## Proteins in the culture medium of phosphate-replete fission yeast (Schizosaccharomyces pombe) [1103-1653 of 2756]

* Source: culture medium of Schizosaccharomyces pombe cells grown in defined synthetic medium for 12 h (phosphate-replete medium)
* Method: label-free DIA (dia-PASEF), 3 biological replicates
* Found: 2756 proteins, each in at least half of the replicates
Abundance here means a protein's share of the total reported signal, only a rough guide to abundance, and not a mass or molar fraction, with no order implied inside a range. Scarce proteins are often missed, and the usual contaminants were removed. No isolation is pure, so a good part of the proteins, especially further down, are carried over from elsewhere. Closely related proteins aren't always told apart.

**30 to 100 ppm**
symbol,name
abo1,ATPase histone chaperone abo1
acp1,F-actin-capping protein subunit alpha
adh4,Alcohol dehydrogenase 4
adn2,Adhesion defective protein 2
adn3,Adhesion defective protein 3
alf1,ATPase-like fidgetin
alp13,Chromatin modification-related protein eaf3
alp7,Microtubule protein alp7
amk2,5'-AMP-activated protein kinase subunit beta
ard1,N-terminal acetyltransferase A complex catalytic subunit ard1
arg3,"Ornithine carbamoyltransferase, mitochondrial"
aro1,Pentafunctional AROM polypeptide
arp9,SWI/SNF and RSC complexes subunit arp9
atp14,"ATP synthase subunit H, mitochondrial"
atp2,"ATP synthase subunit beta, mitochondrial"
bag101,BAG family molecular chaperone regulator 1A
bfr2,Protein bfr2
bgs1,"1,3-beta-glucan synthase component bgs1"
bgs3,"1,3-beta-glucan synthase component bgs3"
bio2,Biotin synthase
bos1,Protein transport protein bos1
bot1,Small ribosomal subunit protein mS45
bsd1,Probable metal homeostasis protein bsd1
bud20,Zinc finger protein bud20
bud22,Protein bud22
bud23,18S rRNA (guanine-N(7))-methyltransferase bud23
bun107,UBP9-binding protein bun107
bur6,Transcription regulator complex subunit bur6
bye1,Transcription factor bye1
bzz1,Protein BZZ1
cal1,Calnexin homolog
car1,Arginase
cbc1,Nuclear cap-binding protein subunit 1
cbp4,Assembly factor cbp4
ccr1,NADPH--cytochrome P450 reductase
ccs1,Superoxide dismutase 1 copper chaperone
cdc123,Translation initiation factor eIF2 assembly protein
cdc13,G2/mitotic-specific cyclin cdc13
cdc2,Cyclin-dependent kinase 1
cdc42,Cell division control protein 42 homolog
cdc5,Pre-mRNA-splicing factor cdc5
cft1,Protein cft1
cki3,Casein kinase I homolog 3
cmc2,COX assembly mitochondrial protein 2
cmk2,Calcium/calmodulin-dependent protein kinase type II
cnb1,Calcineurin subunit B
cns1,Hsp70/Hsp90 co-chaperone cns1
cnt6,Probable ribosylation factor GTPase-activating protein cnt6
cog6,Conserved oligomeric Golgi complex subunit 6
coq7,"5-demethoxyubiquinone hydroxylase, mitochondrial"
cox12,"Cytochrome c oxidase subunit 12, mitochondrial"
cox13,"Cytochrome c oxidase subunit 13, mitochondrial"
cta3,Sodium/potassium exporting P-type ATPase cta3
cta4,Endoplasmic reticulum transmembrane helix translocase
ctf1,Cleavage and termination factor 1
cut12,Spindle pole body-associated protein cut12
cwf14,Pre-mRNA-splicing factor cwf14
cwf20,Pre-mRNA-splicing factor cwf20
cwf21,Pre-mRNA-splicing factor cwf21
cwf22,Pre-mRNA-splicing factor cwf22
cwf28,Pre-mRNA-splicing factor cwf28
cwf3,Pre-mRNA-splicing factor cwf3
cyp9,Peptidyl-prolyl cis-trans isomerase 9
cys11,Cysteine synthase 1
dbp6,ATP-dependent RNA helicase dbp6
dhc1,"Dynein heavy chain, cytoplasmic"
dis1,Phosphoprotein p93
dis2,Serine/threonine-protein phosphatase PP1-1
dis32,DIS3-like exonuclease 2
dnf2,Phospholipid-transporting ATPase dnf2
doa10,ERAD-associated E3 ubiquitin-protein ligase doa10
dre2,Fe-S cluster assembly protein dre2
dri1,RNA-binding protein involved in heterochromatin assembly dri1
dss4,Guanine nucleotide exchange factor MSS4 homolog
ebp2,Probable rRNA-processing protein ebp2
ekc1,Extragenic suppressor of kinetochore protein 1
eng2,"Ascus wall glucan endo-1,3-beta-D-glucosidase"
enp2,Ribosome biogenesis protein enp2 homolog
epl1,Enhancer of polycomb-like protein 1
erb1,Ribosome biogenesis protein erb1
erg1,Squalene epoxidase erg1
erg26,"Sterol-4-alpha-carboxylate 3-dehydrogenase erg26, decarboxylating"
esc1,Protein esc1
etr1,"Enoyl-[acyl-carrier-protein] reductase, mitochondrial"
exo2,5'-3' exoribonuclease 1
fep1,Iron-sensing transcriptional repressor
fft3,ATP-dependent helicase fft3
fkh2,Fork head protein homolog 2
fma2,Methionine aminopeptidase 2
fmn1,Riboflavin kinase
fnx2,Vacuolar membrane amino acid uptake transporter fnx2
frp1,Ferric reductase transmembrane component 1
ftp105,Ubp5-interacting protein ftp105
gar1,H/ACA ribonucleoprotein complex subunit gar1
gcn1,eIF-2-alpha kinase activator gcn1
gcv1,"Probable aminomethyltransferase, mitochondrial"
gdi1,Probable secretory pathway GDP dissociation inhibitor 1
git7,Glucose-insensitive transcription protein 7
gly1,Probable low-specificity L-threonine aldolase
gpa2,Guanine nucleotide-binding protein alpha-2 subunit
gpn2,GPN-loop GTPase 2
grc3,Polynucleotide 5'-hydroxyl-kinase grc3
grx3,Monothiol glutaredoxin-3
gsa1,Glutathione synthetase large chain
gst3,Glutathione S-transferase 3
has1,ATP-dependent RNA helicase has1
hem2,Delta-aminolevulinic acid dehydratase
hhf1,Histone H4
hip1,Protein hir1
his5,Imidazoleglycerol-phosphate dehydratase
hob3,Protein hob3
hpt1,Hypoxanthine-guanine phosphoribosyltransferase
iah1,Isoamyl acetate-hydrolyzing esterase
idh2,"Isocitrate dehydrogenase [NAD] subunit 2, mitochondrial"
ies2,INO80 complex subunit 2
isd11,Protein isd11
isp6,Sexual differentiation process putative subtilase-type proteinase isp6
isu1,"Iron sulfur cluster assembly protein 1, mitochondrial"
itr1,Myo-inositol transporter 1
iwr1,RNA polymerase II nuclear localization protein iwr1
jac1,"J-type co-chaperone jac1, mitochondrial"
kap123,Probable importin subunit beta-4
kap95,Importin subunit beta-1
kgd4,"Alpha-ketoglutarate dehydrogenase subunit 4, mitochondrial"
klp2,Kinesin-like protein 2
knd1,Cullin-associated NEDD8-dissociated protein 1
ksp1,Serine/threonine-protein kinase ksp1
lag1,Sphingosine N-acyltransferase lag1
lea1,U2 small nuclear ribonucleoprotein A'
lem2,Lap-Emerin-Man domain protein 2
liz1,Pantothenate transporter liz1
lnp1,Endoplasmic reticulum junction formation protein lunapark
lsb5,Protein lsb5
lsm4,LSM complex subunit lsm4
map4,P cell-type agglutination protein map4
mcm3,DNA replication licensing factor mcm3
mcm4,DNA replication licensing factor mcm4
mdb1,DNA damage response protein Mdb1
mdj1,"DnaJ homolog 1, mitochondrial"
med7,Mediator of RNA polymerase II transcription subunit 7
met11,Methylenetetrahydrofolate reductase 2
met9,Methylenetetrahydrofolate reductase 1
mic19,MICOS complex subunit mic19
mkt1,Post-transcriptional regulator mkt1
mmb1,Microtubule-associated protein mmb1
mmf2,"Protein mmf2, mitochondrial"
mmi1,RNA binding exosome specificity factor Mmi1
mnn9,Mannan polymerase complex subunit mnn9
mpp10,U3 small nucleolar ribonucleoprotein protein mpp10
mpp6,M-phase phosphoprotein 6 homolog
mpr1,Multistep phosphorelay regulator 1
mrd1,Multiple RNA-binding domain-containing protein 1
mri1,Methylthioribose-1-phosphate isomerase
mrp5,Small ribosomal subunit protein uS5m
mrpl17,Large ribosomal subunit protein mL46
mrps18,Small ribosomal subunit protein uS11m
mrt4,Ribosome assembly factor mrt4
msy1,Mechanosensitive ion channel protein Msy1
mtd1,Methylenetetrahydrofolate dehydrogenase [NAD(+)]
mug123,Meiotically up-regulated gene 123 protein
mug138,Putative zinc protease mug138
mug31,Meiotically up-regulated gene 31 protein
mug97,Meiotically up-regulated gene 97 protein
myo2,Myosin type-2 heavy chain 1
nbp35,Cytosolic Fe-S cluster assembly factor nbp35
ncs1,Calcium-binding protein NCS-1
new16,Cytochrome c oxidase subunit 6B-like protein new16
new4,Uncharacterized protein new4
nnt1,Protein N-terminal and lysine N-methyltransferase efm7
nob1,20S-pre-rRNA D-site endonuclease nob1
nop14,Probable nucleolar complex protein 14
nop2,25S rRNA (cytosine-C(5))-methyltransferase nop2
nop56,Nucleolar protein 56
not2,General negative regulator of transcription subunit 2
npc2,Phosphatidylglycerol/phosphatidylinositol transfer protein
npp106,Nucleoporin npp106
nrd1,Negative regulator of differentiation 1
nrf1,Vacuolar transporter chaperone complex subunit 1
nsa1,Ribosome biogenesis protein nsa1
nte1,Lysophospholipase NTE1
nup82,Nucleoporin nup82
nvj2,Nucleus-vacuole junction protein 2
osm1,Fumarate reductase
otu2,Ubiquitin thioesterase otu2
pab2,Polyadenylate-binding protein 2
pap1,AP-1-like transcription factor
par1,Serine/threonine-protein phosphatase 2A 56 kDa regulatory subunit delta 1 isoform
pch1,Cyclin pch1
pck1,Protein kinase C-like 1
pfl7,Putative cell-type specific agglutination protein pfl7
pfl9,Putative cell agglutination protein pfl9
pgp2,tRNA N6-adenosine threonylcarbamoyltransferase
phf1,SWM histone demethylase complex subunit phf1
pho88,SRP-independent targeting protein 3 homolog
pi066,Putative metal ion transporter C27B12.12c
pib2,Glutamine sensor pib2
pik1,Phosphatidylinositol 4-kinase pik1
pip1,RING-box protein pip1
pir2,NURS complex subunit pir2
pkd2,TRP-like ion channel pkd2
pla1,Poly(A) polymerase pla1
plb5,Probable lysophospholipase 5
pld1,Phospholipase D1
pmc1,Calcium-transporting ATPase 2
pmd1,Leptomycin B resistance protein pmd1
pom1,DYRK-family kinase pom1
ppe1,Serine/threonine-protein phosphatase ppe1
ppk15,Serine/threonine-protein kinase ppk15
ppk22,Serine/threonine-protein kinase ppk22
ppk26,PAN2-PAN3 deadenylation complex subunit pan3
ppk30,Serine/threonine-protein kinase ppk30
ppk32,Protein kinase domain-containing protein ppk32
ppn1,Endopolyphosphatase
pro3,Pyrroline-5-carboxylate reductase
prp10,U2 snRNP component prp10
prp18,Pre-mRNA-splicing factor 18
prp2,Splicing factor U2AF 59 kDa subunit
prp3,U4/U5/U6 small nuclear ribonucleoprotein prp3
prp40,Pre-mRNA-processing protein prp40
prp45,Pre-mRNA-processing protein 45
prp5,Pre-mRNA-splicing factor prp5
prr1,Transcription factor prr1
psp3,Subtilase-type proteinase psp3
pst1,Paired amphipathic helix protein pst1
pst3,Paired amphipathic helix protein pst3
ptc1,Protein phosphatase 2C homolog 1
pub3,E3 ubiquitin-protein ligase pub3
puf3,mRNA-binding protein puf3
pup1,Probable proteasome subunit beta type-2
pus1,tRNA pseudouridine synthase 1
pus7,Multisubstrate pseudouridine synthase 7
qcr2,"Cytochrome b-c1 complex subunit 2, mitochondrial"
rad22,DNA repair and recombination protein rad22
rae1,Poly(A)+ RNA export protein
rar1,"Probable methionine--tRNA ligase, cytoplasmic"
rba50,RNA polymerase II-associated protein rba50
rdp1,Transcriptional activator protein rdp1
rfc3,Replication factor C subunit 3
rga1,Rho-type GTPase-activating protein 1
rga6,Probable Rho-GTPase-activating protein 6
rga8,Rho-GTPase-activating protein 8
rhb1,GTP-binding protein rhb1
rhp6,Ubiquitin-conjugating enzyme E2 2
rib1,Probable GTP cyclohydrolase-2
rim1,"Single-stranded DNA-binding protein rim1, mitochondrial"
rio2,Serine/threonine-protein kinase rio2
rki1,Ribose-5-phosphate isomerase
rlc1,Myosin regulatory light chain 1
rmt3,Ribosomal protein arginine N-methyltransferase rmt3
rna1,Ran GTPase-activating protein 1
rna14,mRNA 3'-end-processing protein rna14
rpa1,DNA-directed RNA polymerase I subunit rpa1
rpa12,DNA-directed RNA polymerase I subunit RPA12
rpa2,Probable DNA-directed RNA polymerase I subunit RPA2
rpa49,DNA-directed RNA polymerase I subunit rpa49
rpb2,DNA-directed RNA polymerase II subunit RPB2
rpb4,DNA-directed RNA polymerase II subunit rpb4
rpb5,"DNA-directed RNA polymerases I, II, and III subunit RPABC1"
rpl1101/rpl1102,Large ribosomal subunit protein uL5A
rpl1702,Large ribosomal subunit protein uL22B
rpl1902,Large ribosomal subunit protein eL19B
rpl2702,Large ribosomal subunit protein eL27B
rpl3001,Large ribosomal subunit protein eL30A
rpl3201,Large ribosomal subunit protein eL32B
rpl3801,Large ribosomal subunit protein eL38A
rpl4301,Large ribosomal subunit protein eL43A
rpl902,Large ribosomal subunit protein uL6B
rpn10,26S proteasome regulatory subunit rpn10
rpn12,26S proteasome regulatory subunit rpn12
rpn3,Probable 26S proteasome regulatory subunit rpn3
rpn8,26S proteasome regulatory subunit rpn8
rps001,Small ribosomal subunit protein uS2A
rps23/rps2302,Small ribosomal subunit protein uS12A
rps2401,Small ribosomal subunit protein eS24A
rpt4,Probable 26S proteasome subunit rpt4
rrp15,Ribosomal RNA-processing protein 15
rrp17,Ribosomal RNA-processing protein 17
rrp6,Exosome complex exonuclease rrp6
rrt2,Diphthine methyltransferase
rsa4,Ribosome assembly protein 4
rsc4,Chromatin structure-remodeling complex subunit rsc4
rsc9,Chromatin structure-remodeling complex subunit rsc9
rsd1,RNA-binding protein rsd1
rsm24,Small ribosomal subunit protein mS35
rsm25,Small ribosomal subunit protein mS23
rsm27,Small ribosomal subunit protein mS33
rst2,Zinc finger protein rst2
rtf2,Splicing factor rtf2
rvb1,RuvB-like helicase 1
ryh1,GTP-binding protein ryh1
sak1,Protein sak1
sal3,Importin subunit beta-3
sap114,Pre-mRNA-splicing factor sap114
sap62,Pre-mRNA-splicing factor sap62
scd1,Rho guanine nucleotide exchange factor scd1
scs7,Ceramide very long chain fatty acid hydroxylase scs7
sda1,Protein sda1
sds23,Protein sds23/moc1
sec21,Probable coatomer subunit gamma
sec232,Protein transport protein sec23-2
sec24,Protein transport protein sec24
sec62,Translocation protein sec62
sec72,ADP-ribosylation factor guanine nucleotide-exchange factor sec72
sec9,Protein transport protein sec9
set2,"Histone-lysine N-methyltransferase, H3 lysine-36 specific"
sey1,Protein sey1
sfh1,Chromatin structure-remodeling complex subunit sfh1
sfp47,Ubp4-interactor sfp47
sft2,Protein transport protein sft2
sgo2,Shugoshin-2
shk1,Serine/threonine-protein kinase shk1/pak1
sif1,Sad1-interacting factor 1
sim3,NASP-related protein sim3
sip5,Protein sip5
sly1,Protein sly1
smf1,Small nuclear ribonucleoprotein F
smi1,Cell wall biosynthesis/cell cycle regulator smi1
snu13,13 kDa ribonucleoprotein-associated protein
sog2,Leucine-rich repeat-containing protein sog2
SPAC105.02c,Ankyrin repeat-containing protein C105.02c
SPAC11D3.04c,Uncharacterized protein C11D3.04c
SPAC11E3.02c,Uncharacterized protein C11E3.02c
SPAC1296.01c,Phosphoacetylglucosamine mutase 2
SPAC1399.04c,Uracil phosphoribosyltransferase 2
SPAC13A11.05,Putative aminopeptidase C13A11.05
SPAC13C5.04,Putative glutamine amidotransferase-like protein C13C5.04
SPAC1486.06,Probable nicotinate phosphoribosyltransferase
SPAC1687.07,UPF0357 protein C1687.07
SPAC16C9.02c,S-methyl-5'-thioadenosine phosphorylase
SPAC16C9.05,Uncharacterized protein C16C9.05
SPAC16E8.17c,"Succinate--CoA ligase [ADP-forming] subunit alpha, mitochondrial"
SPAC17A2.14,Putative metal ion transporter C17A12.14
SPAC17G6.11c,Uncharacterized beta-glucan synthesis-associated protein C17G6.11c
SPAC18B11.06,Uncharacterized protein C18B11.06
SPAC19B12.01,TPR repeat-containing protein C19B12.01
SPAC1A6.01c,RQC trigger complex subunit RQT4 homolog
SPAC1B3.01c,Uracil phosphoribosyltransferase 1
SPAC1D4.02c,Uncharacterized protein C1D4.02c
SPAC1F12.10c,Uncharacterized protein C1F12.10c
SPAC1F5.05c,Uncharacterized protein C1F5.05c
SPAC222.13c,Probable 6-phosphofructo-2-kinase C222.13c
SPAC227.15,Uncharacterized protein C227.15
SPAC227.17c,Uncharacterized protein C227.17c
SPAC22E12.02,Uncharacterized RNA-binding protein C22E12.02
SPAC22F8.04,Uncharacterized transporter C22F8.04
SPAC22G7.11c,UPF0654 protein C22G7.11c
SPAC22H10.11c,Uncharacterized protein C22H10.11c
SPAC23A1.09,Uncharacterized RNA-binding protein C23A1.09
SPAC23D3.16,Uncharacterized protein C23D3.16
SPAC24H6.02c,Uncharacterized protein C24H6.02c
SPAC25B8.08,Dilute domain-containing protein SPAC25B8.08
SPAC25B8.10,Uncharacterized methyltransferase-like C25B8.10
SPAC25B8.19c,Zinc finger protein C25B8.19c
SPAC29B12.13,Uncharacterized lyase C29B12.13
SPAC2F3.11,Putative exopolyphosphatase
SPAC30C2.08,CUB1 family protein C30C2.08
SPAC3G9.11c,Putative pyruvate decarboxylase C3G9.11c
SPAC3H1.05,Probable CAAX prenyl protease 1
SPAC631.02,Bromodomain-containing protein C631.02
SPAC644.05c,Probable deoxyuridine 5'-triphosphate nucleotidohydrolase
SPAC664.03,RNA polymerase II-associated protein 1 homolog
SPAC6F12.06,Rho GDP-dissociation inhibitor
SPAC6G9.14,Pumilio domain-containing protein C6G9.14
SPAC7D4.14c,Uncharacterized protein C7D4.14c
SPAC806.04c,Damage-control phosphatase SPAC806.04c
SPAC806.06c,Nicotinamide/nicotinic acid mononucleotide adenylyltransferase
SPAC869.05c,Probable sulfate permease C869.05c
SPAC869.09,UPF0654 protein C869.09
SPAC9.02c,Uncharacterized N-acetyltransferase C9.02c
SPAC9.11,Uncharacterized protein C9.11
SPAC922.07c,Putative aldehyde dehydrogenase-like protein C922.07c
SPAPB24D3.08c,Zinc-type alcohol dehydrogenase-like protein PB24D3.08c
SPAPB2B4.07,Uncharacterized protein PB2B4.07
SPBC106.12c,Uncharacterized RNA-binding protein C106.12c
SPBC119.12,GRIP domain-containing protein C119.12
SPBC1198.05,Guanylate kinase
SPBC1198.06c,"Putative mannan endo-1,6-alpha-mannosidase C1198.06c"
SPBC1271.14,"Arginine biosynthesis bifunctional protein ArgJ, mitochondrial"
SPBC1347.09,Uncharacterized methyltransferase C1347.09
SPBC13E7.03c,RNA-binding protein vts1
SPBC13G1.05,Endoplasmic reticulum membrane protein 65
SPBC1539.07c,Probable S-(hydroxymethyl)glutathione dehydrogenase 1
SPBC15D4.02,Uncharacterized transcriptional regulatory protein C15D4.02
SPBC1677.03c,"Threonine dehydratase, mitochondrial"
SPBC16C6.03c,Uncharacterized protein C16C6.03c
SPBC16D10.01c,Probable assembly chaperone of rpl4
SPBC16E9.10c,Uncharacterized AAA domain-containing protein C16E9.10c
SPBC1703.01c,Probable ribonuclease P protein subunit 1
SPBC1711.08,Uncharacterized protein C1711.08
SPBC1773.01,Uncharacterized WD repeat-containing protein C1773.01
SPBC1773.04,Putative uncharacterized oxidoreductase C1773.04
SPBC17D1.05,Uncharacterized protein C17D1.05
SPBC19C7.01,Uncharacterized protein C19C7.01
SPBC19F5.03,Uncharacterized protein C19F5.03
SPBC19F8.05,Small ribosomal subunit protein mS26
SPBC1E8.02,Uncharacterized ubiquitin-like protein C1E8.02
SPBC215.01,TBC domain-containing protein C215.01
SPBC215.10,Uncharacterized hydrolase C215.10
SPBC21C3.12c,Thioredoxin domain-containing protein C21C3.12c
SPBC27.01c,PGA2-homolog C27.01c
SPBC29A3.09c,Uncharacterized ABC transporter ATP-binding protein C29A3.09c
SPBC2A9.07c,PARP-type zinc finger-containing protein C2A9.07c
SPBC2A9.11c,THP3 homolog C2A9.11c
SPBC2D10.04,Putative arrestin-related trafficking adapter C2D10.04
SPBC31F10.16,Uncharacterized protein C31F10.16
SPBC354.04,Uncharacterized protein C354.04
SPBC36B7.08c,Putative nucleosome assembly protein C36B7.08c
SPBC3B8.06,Uncharacterized membrane protein C3B8.06
SPBC3D6.06c,Ribose-phosphate pyrophosphokinase 5
SPBC3E7.07c,Protein PBDC1 homolog
SPBC428.15,Uncharacterized GTP-binding protein C428.15
SPBC460.01c,Uncharacterized amino-acid permease C460.01c
SPBC460.02c,Putative glutathione S-transferase C460.02c
SPBC725.03,Uncharacterized protein C725.03
SPBC83.11,Putative transporter C83.11
SPBC83.16c,Inclusion body clearance protein IML2
SPBC887.17,Putative xanthine/uracil permease C887.17
SPBC8E4.03,Putative agmatinase 2
SPBC902.04,Uncharacterized RNA-binding protein C902.04
SPBP23A10.03c,"Succinate dehydrogenase assembly factor 3, mitochondrial"
SPBP8B7.15c,Uncharacterized RING finger protein P8B7.15c
SPBP8B7.23,Uncharacterized RING finger protein P8B7.23
SPBPB21E7.09,Probable L-asparaginase 3
SPBPB2B2.09c,Probable 2-dehydropantoate 2-reductase
SPCC1020.07,Putative uncharacterized hydrolase C1020.07
SPCC1183.02,Putative glutathione S-transferase C1183.02
SPCC1259.09c,"Probable pyruvate dehydrogenase protein X component, mitochondrial"
SPCC1450.12,PX domain-containing protein C1450.12
SPCC14G10.01,Uncharacterized protein C14G10.01
SPCC162.01c,U4/U6.U5 tri-snRNP-associated protein 3-like protein C162.01c
SPCC1620.08,"Succinate--CoA ligase [ADP-forming] subunit beta, mitochondrial"
SPCC1739.07,Exosome complex protein C1739.07
SPCC1840.05c,Probable phosphoribomutase
SPCC191.01,Uncharacterized protein C191.01
SPCC1919.04,Uncharacterized membrane protein C1919.04
SPCC23B6.02c,Shuttling pre-60S factor C23B6.02c
SPCC24B10.19c,Uncharacterized protein C24B10.19c
SPCC320.08,Uncharacterized solute carrier family 35 member C320.08
SPCC330.03c,Uncharacterized heme-binding protein C330.03c
SPCC553.06,Uncharacterized protein C553.06
SPCC569.06,Uncharacterized membrane protein C569.06
SPCC584.15c,Arrestin domain-containing protein C584.15c
SPCC61.05,Uncharacterized membrane protein C61.05
SPCC63.05,Uncharacterized protein C63.05
SPCC645.12c,Uncharacterized protein C645.12c
SPCC70.03c,"Probable proline dehydrogenase, mitochondrial"
SPCC70.05c,Probable serine/threonine-protein kinase C70.05c
SPCC74.02c,Cleavage and polyadenylation factor complex subunit C74.02c
SPCC777.06c,Putative hydrolase C777.06c
SPCC830.10,Inosine triphosphate pyrophosphatase
SPCC965.06,Putative voltage-gated potassium channel subunit beta
SPCC965.09,Probable nitrilase C965.09
SPCC970.08,Uncharacterized inositol polyphosphate kinase C970.08
SPCP1E11.10,Ankyrin repeat-containing protein P1E11.10
SPCP25A2.03,Uncharacterized protein P25A2.03
spd1,S-phase delaying protein 1
spn1,Septin homolog spn1
spn3,Septin homolog spn3
spp1,DNA primase small subunit
spt2,Protein spt2
spt6,Transcription elongation factor spt6
sre1,Sterol regulatory element-binding protein 1
srk1,Serine/threonine-protein kinase srk1
srp101,Signal recognition particle receptor subunit alpha homolog
srp54,Signal recognition particle subunit SRP54
srp72,Signal recognition particle subunit srp72
sry1,Serine racemase
ssr4,SWI/SNF and RSC complexes subunit ssr4
sst2,AMSH-like protease sst2
sst4,Vacuolar protein sorting-associated protein 27
svf1,Ceramide-binding protein svf1
swi6,Chromatin-associated protein swi6
syj1,"Inositol-1,4,5-trisphosphate 5-phosphatase 1"
tad2,tRNA-specific adenosine deaminase subunit tad2
taf4,Transcription initiation factor TFIID subunit 4
taf5,SAGA complex/transcription factor TFIID complex subunit Taf5
taf7,Transcription initiation factor TFIID subunit 7
taf73,Transcription initiation factor TFIID subunit taf73
taf8,Transcription initiation factor TFIID subunit 8
taf9,SAGA complex/transcription factor TFIID complex subunit Taf9
tam1,Uncharacterized protein tam1
tam10,Uncharacterized protein tam10
tco89,Target of rapamycin complex 1 subunit tco89
tea3,Tip elongation aberrant protein 3
tea4,Tip elongation aberrant protein Tea4
teb1,Telobox protein 1
tfa2,Transcription initiation factor IIE subunit beta
tfg1,Transcription initiation factor IIF subunit alpha
tfg3,Transcription initiation factor TFIID subunit 14
thr1,Homoserine kinase
tif224,Translation initiation factor eIF2B subunit delta
tif452,Eukaryotic translation initiation factor 4E-2
tif6,Eukaryotic translation initiation factor 6
tim11,"ATP synthase subunit e, mitochondrial"
tim9,Mitochondrial import inner membrane translocase subunit tim9
tip1,Tip elongation protein 1
tlg1,t-SNARE affecting a late Golgi compartment protein 1
tls1,Splicing factor tls1
top1,DNA topoisomerase 1
trm10,tRNA (guanine(9)-N1)-methyltransferase
trm141,tRNA N(3)-methylcytidine methyltransferase trm141
trm4b,Multisite-specific tRNA:(cytosine-C(5))-methyltransferase trm4b
trp1,Multifunctional tryptophan biosynthesis protein
tsf1,"Elongation factor Ts, mitochondrial"
tuf1,"Elongation factor Tu, mitochondrial"
tum1,Probable 3-mercaptopyruvate sulfurtransferase
tup12,Transcriptional repressor tup12
tvp18,Golgi apparatus membrane protein tvp18
tyw1,S-adenosyl-L-methionine-dependent tRNA 4-demethylwyosine synthase
ubc15,Ubiquitin-conjugating enzyme E2 15
ubi3/ubi5,Ubiquitin-ribosomal protein eS31A fusion protein
ubp12,Probable ubiquitin carboxyl-terminal hydrolase 12
ubp14,Ubiquitin carboxyl-terminal hydrolase 14
ubp15,Ubiquitin carboxyl-terminal hydrolase 15
ubp9,Probable ubiquitin carboxyl-terminal hydrolase 9
ubx2,UBX domain-containing protein 2
ufd1,Ubiquitin fusion degradation protein 1
upf1,ATP-dependent helicase upf1
ura2,Probable dihydroorotase
ura3,"Dihydroorotate dehydrogenase (quinone), mitochondrial"
urk1,Uridine kinase
usp102,U1 small nuclear ribonucleoprotein usp102
utp23,rRNA-processing protein utp23
vid21,Chromatin modification-related protein vid21
vma2,V-type proton ATPase subunit B
vma7,V-type proton ATPase subunit F
vps17,Vacuolar protein sorting-associated protein 17
vps4,Suppressor protein of bem1/bed5 double mutants
vps5,Vacuolar protein sorting-associated protein vps5
vps54,Vacuolar protein sorting-associated protein 54
vps902,Vacuolar protein sorting-associated protein 9b
vti1,Vesicle transport v-SNARE protein vti1
vts1,Vacuolar protein sorting-associated protein vts1
win1,MAP kinase kinase kinase win1
wis4,MAP kinase kinase kinase wis4
wsc1,Cell wall integrity and stress response component 1
wss2,DNA-dependent metalloprotease WSS1 homolog 2
xpo1,Exportin-1
yop1,Protein yop1
ypp1,Putative cargo-transport protein ypp1
ypt71,Ypt/Rab-type GTPase ypt71
yta12,Mitochondrial inner membrane m-AAA protease component yta12
ytm1,Ribosome biogenesis protein ytm1
zfs1,Zinc finger protein zfs1
zta1,Probable quinone oxidoreductase

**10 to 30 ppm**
gene name,protein
btb2,BTB/POZ domain-containing protein 2
efr3,Protein efr3
mdv1,Mitochondrial division protein 1
paa1,Protein phosphatase PP2A regulatory subunit A
pdt1,Manganese transporter pdt1
SPAC23C4.04c,Putative uncharacterized protein C23C4.04c